**TP53BP1 (Tumor protein p53 binding protein 1), Bos taurus [E1BDS6]**

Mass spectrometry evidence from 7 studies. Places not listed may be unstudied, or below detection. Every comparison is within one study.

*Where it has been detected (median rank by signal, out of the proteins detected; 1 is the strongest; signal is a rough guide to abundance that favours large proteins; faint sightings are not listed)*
* arcuate nucleus — no. 270 of 4300 (1 study)
* testis — no. 380 of 4400 (1 study)
* anterior pituitary — no. 1000 of 3800 (1 study)
* cumulus cells — no. 1200 of 2100 (1 study)
* myoblasts — no. 3000 of 4800 (1 study)

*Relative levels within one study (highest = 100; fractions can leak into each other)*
* ovarian cortex decellularized extracellular matrix 100, endometrium decellularized extracellular matrix 69, oviduct decellularized extracellular matrix 51, ovarian medulla decellularized extracellular matrix 47

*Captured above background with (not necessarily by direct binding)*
* anti-alpha4s pull-down vs OX8 control antibody pull-down, in immunoprecipitates from bovine testis: 3.3× (n=4)

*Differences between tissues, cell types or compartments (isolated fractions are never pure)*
* ovarian cortex vs ovarian medulla, in Bos taurus decellularized extracellular matrix: 2.1× higher (n=10)